BIG1 – Brefeldin A-inhibited guanine nucleotide-exchange protein 1 in Arabidopsis thaliana [F4JSZ5]

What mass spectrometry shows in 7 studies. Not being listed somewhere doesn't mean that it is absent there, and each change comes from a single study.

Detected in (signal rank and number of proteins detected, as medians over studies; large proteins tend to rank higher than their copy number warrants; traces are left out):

- root: #3100 of 6600 (3 studies, 2900 to 4500)
- seedling: #3300 of 5800 (3 studies, 2200 to 3900)

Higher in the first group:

- seeds of Arabidopsis thaliana accession Col-0 | imbibed (48 h) vs freshly harvested seeds, polysomal fraction | 2.9× (n=3)

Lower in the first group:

- seeds of Arabidopsis thaliana accession Cvi-0 vs seeds of Arabidopsis thaliana accession Col-0 | Cvi-0 vs Col-0, imbibed seeds, polysomal fraction | 2.2× (n=3)